== Aedes aegypti Tropomyosin invertebrate (5575995) ==

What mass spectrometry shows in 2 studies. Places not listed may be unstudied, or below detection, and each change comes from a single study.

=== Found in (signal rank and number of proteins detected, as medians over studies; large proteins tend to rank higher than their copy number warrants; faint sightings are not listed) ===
• Aag-2 cells: rank 100 of 1400 (1 study)
• Aag-2 cells (Aedes aegypti with Chikungunya virus): rank 110 of 1300 (1 study)
• midgut: rank 240 of 2900 (1 study)